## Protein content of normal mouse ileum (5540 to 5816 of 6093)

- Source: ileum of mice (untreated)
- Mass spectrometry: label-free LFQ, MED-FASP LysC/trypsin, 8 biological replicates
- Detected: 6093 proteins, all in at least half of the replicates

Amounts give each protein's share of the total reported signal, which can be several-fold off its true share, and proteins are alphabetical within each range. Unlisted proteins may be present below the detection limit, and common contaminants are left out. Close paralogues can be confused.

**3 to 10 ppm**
- Protein Njmu-R1 (5730455P16Rik) [Q9CYI0]
- Palmitoyl-protein thioesterase ABHD10, mitochondrial (Abhd10) [Q6PE15]
- Prostatic acid phosphatase (Acp3) [Q8CE08]
- Disintegrin and metalloproteinase domain-containing protein 9 (Adam9) [Q61072]
- Probable inactive tRNA-specific adenosine deaminase-like protein 3 (Adat3) [Q6PAT0]
- Adhesion G protein-coupled receptor G3 (Adgrg3) [Q8R0T6]
- Polyunsaturated fatty acid 5-lipoxygenase (Alox5) [P48999]
- Serine/threonine-protein phosphatase 6 regulatory ankyrin repeat subunit B (Ankrd44) [B2RXR6]
- Cotranscriptional regulator ARB2A (Arb2a) [Q3TNH5]
- Rho GTPase-activating protein 35 (Arhgap35) [Q91YM2]
- B-cell lymphoma/leukemia 11B (Bcl11b) [Q99PV8]
- Bridging integrator 3 (Bin3) [Q9JI08]
- Complement C1q subcomponent subunit C (C1qc) [Q02105]
- Coiled-coil domain containing 71 like (Ccdc71l) [E9Q4T4]
- Scavenger receptor cysteine-rich type 1 protein M130 (Cd163) [Q2VLH6]
- Protein capicua homolog (Cic) [Q924A2]
- Collagen alpha-1(III) chain (Col3a1) [P08121]
- Cytohesin-4 (Cyth4) [Q80YW0]
- Phospholipase DDHD1 (Ddhd1) [Q80YA3]
- Protein DOP1A (Dop1a) [Q8BL99]
- Dynein light chain Tctex-type 3 (Dynlt3) [P56387]
- Eukaryotic translation initiation factor 1A (Eif1a) [Q60872]
- Eukaryotic translation initiation factor 4E type 3 (Eif4e3) [Q9DBB5]
- Elongator complex protein 4 (Elp4) [Q9ER73]
- Endothelial cell-selective adhesion molecule (Esam) [Q925F2]
- Protein FAM110C (Fam110c) [Q8VE94]
- Protein FAM83F (Fam83f) [Q3UKU4]
- Fatty acyl-CoA reductase 1 (Far1) [Q922J9]
- Adrenodoxin, mitochondrial (Fdx1) [P46656]
- PDZ domain-containing protein GIPC1 (Gipc1) [Q9Z0G0]
- Protein GOLM2 (Golm2) [Q6P2L7]
- RAB6-interacting golgin (Gorab) [Q8BRM2]
- GSK3B-interacting protein (Gskip) [Q8BGR8]
- General transcription factor IIE subunit 2 (Gtf2e2) [Q9D902]
- Glucoside xylosyltransferase 1 (Gxylt1) [Q3UHH8]
- Ig gamma-2A chain C region secreted form (Ighg2c) [P01864]
- Inhibitor of nuclear factor kappa-B kinase-interacting protein (Ikbip) [Q9DBZ1]
- Importin-13 (Ipo13) [Q8K0C1]
- Integrin alpha-8 (Itga8) [A2ARA8]
- Kinesin-like protein KIF11 (Kif11) [Q6P9P6]
- Leucine-rich repeat-containing protein 57 (Lrrc57) [Q9D1G5]
- m-AAA protease-interacting protein 1, mitochondrial (Maip1) [Q8BHE8]
- Microtubule-associated protein tau (Mapt) [P10637]
- MARVEL domain-containing protein 2 (Marveld2) [Q3UZP0]
- Mediator of RNA polymerase II transcription subunit 15 (Med15) [Q924H2]
- Mediator of RNA polymerase II transcription subunit 27 (Med27) [Q9DB40]
- Mediator of RNA polymerase II transcription subunit 4 (Med4) [Q9CQA5]
- Multimerin-2 (Mmrn2) [A6H6E2]
- U3 small nucleolar ribonucleoprotein protein MPP10 (Mphosph10) [Q810V0]
- DNA mismatch repair protein Msh3 (Msh3) [P13705]
- Protein misato homolog 1 (Msto1) [Q2YDW2]
- NAD kinase (Nadk) [P58058]
- Neurobeachin (Nbea) [Q9EPN1]
- Next to BRCA1 gene 1 protein (Nbr1) [P97432]
- NFATC2-interacting protein (Nfatc2ip) [O09130]
- GTPase NRas (Nras) [P08556]
- N-terminal Xaa-Pro-Lys N-methyltransferase 1 (Ntmt1) [Q8R2U4]
- Oxysterol-binding protein-related protein 5 (Osbpl5) [Q9ER64]
- Oxysterol-binding protein-related protein 6 (Osbpl6) [Q8BXR9]
- Pantothenate kinase 3 (Pank3) [Q8R2W9]
- Programmed cell death protein 2 (Pdcd2) [P46718]
- Peroxisomal targeting signal 2 receptor (Pex7) [P97865]
- Phosphatidylinositol 4-kinase type 2-beta (Pi4k2b) [Q8CBQ5]
- Phosphatidylinositol-4-phosphate 3-kinase catalytic subunit type 2 beta (Pik3c2b) [E9QAN8]
- DNA polymerase delta subunit 3 (Pold3) [Q9EQ28]
- DNA-directed RNA polymerase II subunit RPB4 (Polr2d) [Q9D7M8]
- DNA-directed RNA polymerase III subunit RPC3 (Polr3c) [Q9D483]
- RelA-associated inhibitor (Ppp1r13l) [Q5I1X5]
- Phostensin (Ppp1r18) [Q8BQ30]
- Phosphatidylinositol 3,4,5-trisphosphate-dependent Rac exchanger 1 protein (Prex1) [Q69ZK0]
- Proline-rich protein 15 (Prr15) [Q9D1T5]
- Receptor-type tyrosine-protein phosphatase epsilon (Ptpre) [P49446]
- tRNA pseudouridine synthase Pus10 (Pus10) [Q9D3U0]
- Rab-like protein 3 (Rabl3) [Q9D4V7]
- Retinol-binding protein 1 (Rbp1) [Q00915]
- RNA-binding protein with multiple splicing (Rbpms) [Q9WVB0]
- Ras-responsive element-binding protein 1 (Rreb1) [Q3UH06]
- SAYSvFN domain-containing protein 1 (Saysd1) [Q8K190]
- Secernin-3 (Scrn3) [Q3TMH2]
- Syndecan-4 (Sdc4) [O35988]
- Selenoprotein P (Selenop) [P70274]
- Epsilon-sarcoglycan (Sgce) [O70258]
- Mitochondrial coenzyme A transporter SLC25A42 (Slc25a42) [Q8R0Y8]
- Adenosine 3'-phospho 5'-phosphosulfate transporter 2 (Slc35b3) [Q922Q5]
- Solute carrier family 35 member F2 (Slc35f2) [Q7TML3]
- Solute carrier family 38 member 10 (Slc38a10) [Q5I012]
- Large neutral amino acids transporter small subunit 1 (Slc7a5) [Q9Z127]
- Sodium/hydrogen exchanger 6 (Slc9a6) [A1L3P4]
- Nesprin-1 (Syne1) [Q6ZWR6]
- Transforming acidic coiled-coil-containing protein 2 (Tacc2) [Q9JJG0]
- TATA-box binding protein associated factor 4 (Taf4) [A0A2I3BPN6]
- TBC1 domain family member 5 (Tbc1d5) [Q80XQ2]
- Tubulin-specific chaperone E (Tbce) [Q8CIV8]
- T-box transcription factor TBX3 (Tbx3) [P70324]
- THO complex subunit 7 homolog (Thoc7) [Q7TMY4]
- Transmembrane protein 119 (Tmem119) [Q8R138]
- Tumor necrosis factor alpha-induced protein 8-like protein 2 (Tnfaip8l2) [Q9D8Y7]
- EKC/KEOPS complex subunit Tprkb (Tprkb) [Q8QZZ7]
- Alpha-tocopherol transfer protein-like (Ttpal) [Q9D3D0]
- Ubiquitin carboxyl-terminal hydrolase 16 (Usp16) [Q99LG0]
- Ubiquitin carboxyl-terminal hydrolase 25 (Usp25) [P57080]
- Ubiquitin carboxyl-terminal hydrolase 40 (Usp40) [Q8BWR4]
- U3 small nucleolar RNA-associated protein 18 homolog (Utp18) [Q5SSI6]
- Intermembrane lipid transfer protein VPS13B (Vps13b) [Q80TY5]
- WD repeat and FYVE domain-containing protein 3 (Wdfy3) [Q6VNB8]
- WD repeat-containing protein 46 (Wdr46) [Q9Z0H1]
- Pre-mRNA-splicing regulator WTAP (Wtap) [Q9ER69]
- Y-box-binding protein 2 (Ybx2) [Q9Z2C8]
- Z-DNA-binding protein 1 (Zbp1) [Q9QY24]
- Palmitoyltransferase ZDHHC3 (Zdhhc3) [Q8R173]
- Zinc finger protein 512 (Znf512) [Q69Z99]
- Cytoplasmic 60S subunit biogenesis factor ZNF622 (Znf622) [Q91VY9]
- Protein ZNRD2 (Znrd2) [P56873]

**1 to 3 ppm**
- RIKEN cDNA 2310061I04 gene (2310061I04Rik) [B8JJ66]
- Protein AATF (Aatf) [Q9JKX4]
- Protein ABHD13 (Abhd13) [Q80UX8]
- Monoacylglycerol lipase ABHD2 (Abhd2) [Q9QXM0]
- Acetyl-CoA carboxylase 2 (Acacb) [E9Q4Z2]
- ADAMTS-like 5 (Adamtsl5) [D3Z689]
- Type-1 angiotensin II receptor-associated protein (Agtrap) [Q9WVK0]
- RAC-beta serine/threonine-protein kinase (Akt2) [Q60823]
- Dol-P-Glc:Glc(2)Man(9)GlcNAc(2)-PP-Dol alpha-1,2-glucosyltransferase (Alg10b) [Q3UGP8]
- Anoctamin-9 (Ano9) [P86044]
- Amine oxidase (Aoc1l3) [Q6WIZ7]
- AP-3 complex subunit sigma-2 (Ap3s2) [Q8BSZ2]
- ADP-ribosylation factor-related protein 1 (Arfrp1) [Q8BXL7]
- Rho GTPase-activating protein 25 (Arhgap25) [Q8BYW1]
- Rho guanine nucleotide exchange factor 18 (Arhgef18) [Q6P9R4]
- Arylsulfatase B (Arsb) [P50429]
- 60 kDa lysophospholipase (Aspg) [A0JNU3]
- Activating transcription factor 7-interacting protein 1 (Atf7ip) [Q7TT18]
- Serine-protein kinase ATM (Atm) [Q62388]
- Calcium-transporting ATPase type 2C member 2 (Atp2c2) [A7L9Z8]
- Beta-1,3-galactosyltransferase 4 (B3galt4) [Q9Z0F0]
- Beta-1,4-N-acetylgalactosaminyltransferase 3 (B4galnt3) [Q6L8S8]
- 2-oxoisovalerate dehydrogenase subunit beta, mitochondrial (Bckdhb) [Q6P3A8]
- Apoptosis regulator Bcl-2 (Bcl2) [P10417]
- B-cell CLL/lymphoma 7 protein family member B (Bcl7b) [Q921K9]
- Tyrosine-protein kinase BTK (Btk) [P35991]
- Probable cysteine--tRNA ligase, mitochondrial (Cars2) [Q8BYM8]
- C-C motif chemokine 25 (Ccl25) [O35903]
- Cyclin-L2 (Ccnl2) [Q9JJA7]
- CDKN2AIP N-terminal-like protein (Cdkn2aipnl) [Q9D211]
- Liver carboxylesterase 1 (Ces1) [Q8VCC2]
- Neural cell adhesion molecule L1-like protein (Chl1) [P70232]
- Metal transporter CNNM3 (Cnnm3) [Q32NY4]
- Centlein (Cntln) [A2AM05]
- Coilin (Coil) [Q5SU73]
- Cytochrome c oxidase assembly protein COX11, mitochondrial (Cox11) [Q6P8I6]
- Quinone oxidoreductase-like protein 2 (Cryzl2) [Q3UNZ8]
- Cytochrome P450 2J6 (Cyp2j6) [O54750]
- Disabled homolog 1 (Dab1) [P97318]
- Probable ATP-dependent RNA helicase DDX10 (Ddx10) [Q80Y44]
- Disks large-associated protein 4 (Dlgap4) [B1AZP2]
- DnaJ homolog subfamily C member 16 (Dnajc16) [Q80TN4]
- Mitochondrial import inner membrane translocase subunit TIM14 (Dnajc19) [Q9CQV7]
- Deoxynucleotidyltransferase terminal-interacting protein 1 (Dnttip1) [Q99LB0]
- Docking protein 3 (Dok3) [Q9QZK7]
- EEF1A lysine methyltransferase 4 (Eef1akmt4/Eef1akmt4-Ece2) [P0DPE0]
- Very long chain fatty acid elongase 7 (Elovl7) [Q9D2Y9]
- Elongator complex protein 5 (Elp5) [Q99L85]
- Protein enabled homolog (Enah) [Q03173]
- Ephrin type-A receptor 2 (Epha2) [Q03145]
- General transcription and DNA repair factor IIH helicase/translocase subunit XPB (Ercc3) [P49135]
- DNA excision repair protein ERCC-6-like (Ercc6l) [Q8BHK9]
- ERI1 exoribonuclease 3 (Eri3) [Q8C460]
- Exosome complex component CSL4 (Exosc1) [Q9DAA6]
- F-box only protein 30 (Fbxo30) [Q8BJL1]
- F-BAR and double SH3 domains protein 2 (Fchsd2) [Q3USJ8]
- Flavin-containing monooxygenase 1 (Fmo1) [P50285]
- Formin-binding protein 4 (Fnbp4) [Q6ZQ03]
- Guanidinoacetate N-methyltransferase (Gamt) [O35969]
- Guanylate-binding protein 5 (Gbp5) [Q8CFB4]
- Glycine cleavage system H protein, mitochondrial (Gcsh) [Q91WK5]
- Glutaredoxin-2, mitochondrial (Glrx2) [Q923X4]
- GMP reductase 1 (Gmpr) [Q9DCZ1]
- GPALPP motifs-containing protein 1 (Gpalpp1) [Q69ZC8]
- GPN-loop GTPase 1 (Gpn1) [Q8VCE2]
- GTP-binding protein 10 (Gtpbp10) [Q8K013]
- Tyrosine-protein kinase HCK (Hck) [P08103]
- DNA helicase B (Helb) [Q6NVF4]
- Immunoglobulin heavy variable 1-76 (Ighv1-76) [A0A0B4J1N0]
- Immunoglobulin kappa variable 8-28 (Igkv8-28) [A0A075B5N3]
- Immunoglobulin kappa chain variable 8-30 (Igkv8-30) [A0A140T8M3]
- Integrator complex subunit 12 (Ints12) [Q9D168]
- Interferon regulatory factor 5 (Irf5) [P56477]
- Isochorismatase domain-containing protein 2B (Isoc2b) [Q9DCC7]
- Inositol-trisphosphate 3-kinase A (Itpka) [Q8R071]
- Lysine-specific demethylase 5B (Kdm5b) [Q80Y84]
- Keratinocyte-associated protein 3 (Krtcap3) [Q8K177]
- Laminin subunit alpha-1 (Lama1) [P19137]
- Leucine-rich repeat-containing protein 14 (Lrrc14) [Q8VC16]
- Lymphatic vessel endothelial hyaluronic acid receptor 1 (Lyve1) [Q8BHC0]
- Mannose-binding protein C (Mbl2) [P41317]
- Mutated in colorectal cancers (Mcc) [G3UW40]
- MTOR-associated protein MEAK7 (Meak7) [Q8K0P3]
- tRNA N(3)-cytidine methyltransferase METTL2 (Mettl2) [Q8BMK1]
- Major facilitator superfamily domain-containing protein 9 (Mfsd9) [Q8C0T7]
- Alpha-1,3-mannosyl-glycoprotein 4-beta-N-acetylglucosaminyltransferase B (Mgat4b) [Q812F8]
- Mitotic deacetylase associated SANT domain protein (Mideas) [E9Q2I4]
- MIF4G domain-containing protein (Mif4gd) [Q3UBZ5]
- Matrix metalloproteinase-9 (Mmp9) [P41245]
- Myeloid cell nuclear differentiation antigen-like protein (Mndal) [D0QMC3]
- Large ribosomal subunit protein mL42 (Mrpl42) [Q9CPV3]
- RNA-binding protein Musashi homolog 1 (Msi1) [Q61474]
- Phosphatidylinositol-3,5-bisphosphate 3-phosphatase MTMR14 (Mtmr14) [Q8VEL2]
- Nuclear receptor coactivator 2 (Ncoa2) [Q61026]
- Nucleolar protein 16 (Nop16) [Q9CPT5]
- COUP transcription factor 2 (Nr2f2/Nr2f1) [P43135]
- Inositol polyphosphate 5-phosphatase OCRL (Ocrl) [Q6NVF0]
- Oxidation resistance protein 1 (Oxr1) [Q4KMM3]
- PAN2-PAN3 deadenylation complex subunit Pan3 (Pan3) [Q640Q5]
- Poly [ADP-ribose] polymerase 2 (Parp2) [O88554]
- Polyhomeotic-like protein 3 (Phc3) [Q8CHP6]
- PHD finger protein 24 (Phf24) [Q80TL4]
- Phosphatidylinositol glycan anchor biosynthesis, class G (Pigg) [D3Z3Y1]
- Phosphatidylinositol 4,5-bisphosphate 3-kinase catalytic subunit alpha isoform (Pik3ca) [P42337]
- Procollagen-lysine,2-oxoglutarate 5-dioxygenase 1 (Plod1) [Q9R0E2]
- Serine/threonine-protein phosphatase 4 regulatory subunit 3B (Ppp4r3b) [Q922R5]
- Protein phosphatase PTC7 homolog (Pptc7) [Q6NVE9]
- DNA primase small subunit (Prim1) [P20664]
- DNA primase large subunit (Prim2) [P33610]
- cGMP-dependent protein kinase 1 (Prkg1) [P0C605]
- Protein arginine N-methyltransferase 3 (Prmt3) [Q922H1]
- Protein-tyrosine kinase 6 (Ptk6) [Q64434]
- Tyrosine-protein phosphatase non-receptor type 3 (Ptpn3) [A2ALK8]
- Probable peptidyl-tRNA hydrolase (Ptrh1) [Q8BW00]
- Ras-related protein Rab-13 (Rab13) [Q9DD03]
- Reticulophagy regulator 1 (Retreg1) [Q8VE91]
- Rhomboid-related protein 4 (Rhbdd1) [Q8BHC7]
- E3 ubiquitin-protein ligase RING1 (Ring1) [O35730]
- E3 ubiquitin-protein ligase RLIM (Rlim) [Q9WTV7]
- E3 ubiquitin-protein ligase RMND5A (Rmnd5a) [Q80YQ8]
- Mitochondrial mRNA pseudouridine synthase Rpusd3 (Rpusd3) [Q14AI6]
- Reticulon-2 (Rtn2) [O70622]
- Beta-sarcoglycan (Sgcb) [P82349]
- SH3 domain-containing YSC84-like protein 1 (Sh3yl1) [O08641]
- Natural resistance-associated macrophage protein 2 (Slc11a2) [P49282]
- Sodium/hydrogen exchanger 2 (Slc9a2) [Q3ZAS0]
- Nonsense-mediated mRNA decay factor SMG5 (Smg5) [Q6ZPY2]
- Telomerase-binding protein EST1A (Smg6) [P61406]
- Histone-lysine N-methyltransferase SMYD3 (Smyd3) [Q9CWR2]
- Sorting nexin-14 (Snx14) [Q8BHY8]
- Son of sevenless homolog 1 (Sos1) [Q62245]
- SPATS2-like protein (Spats2l) [Q91WJ7]
- 28S rRNA (uridine-N(3))-methyltransferase (Spout1) [Q3UHX9]
- Spectrin beta chain (Sptbn2) [Q68FG2]
- Steroid receptor RNA activator 1 (Sra1) [Q80VJ2]
- Double-stranded RNA-binding protein Staufen homolog 1 (Stau1) [Q9Z108]
- Syntaxin-binding protein 6 (Stxbp6) [Q8R3T5]
- Sin3 histone deacetylase corepressor complex component SDS3 (Suds3) [Q8BR65]
- Sulfotransferase (Sult1a1) [E9QNL5]
- SUZ RNA-binding domain-containing (Szrd1) [Q6NXN1]
- TBC1 domain family member 2B (Tbc1d2b) [Q3U0J8]
- TBC1 domain family member 4 (Tbc1d4) [Q8BYJ6]
- Thrombospondin-4 (Thbs4) [Q9Z1T2]
- Cytotoxic granule associated RNA binding protein TIA1 (Tia1) [P52912]
- TLC domain-containing protein 3A (Tlcd3a) [Q5ND56]
- Transmembrane protein 177 (Tmem177) [Q8BPE4]
- Thioredoxin-related transmembrane protein 4 (Tmx4) [Q8C0L0]
- Tumor necrosis factor alpha-induced protein 2 (Tnfaip2) [Q61333]
- Trophoblast glycoprotein (Tpbg) [Q9Z0L0]
- Tumor protein D53 (Tpd52l1) [O54818]
- Trafficking protein particle complex subunit 6A (Trappc6a) [Q78XR0]
- Triple functional domain protein (Trio) [Q0KL02]
- Activating signal cointegrator 1 (Trip4) [Q9QXN3]
- tRNA (guanine(26)-N(2))-dimethyltransferase (Trmt1) [Q3TX08]
- Putative E3 ubiquitin-protein ligase UBR7 (Ubr7) [Q8BU04]
- Protein unc-13 homolog D (Unc13d) [B2RUP2]
- Guanine nucleotide exchange factor VAV2 (Vav2) [Q60992]
- VCP nuclear cofactor family member 1 (Vcf1) [A2A6P4]
- Vacuolar protein sorting-associated protein 37A (Vps37a) [Q8CHS8]
- WD repeat-containing protein 3 (Wdr3) [Q8BHB4]
- WD repeat-containing protein 41 (Wdr41) [Q3UDP0]
- tRNA (34-2'-O)-methyltransferase regulator WDR6 (Wdr6) [Q99ME2]
- Serine/threonine-protein kinase WNK2 (Wnk2) [Q3UH66]
- mRNA decay activator protein ZFP36L2 (Zfp36l2) [P23949]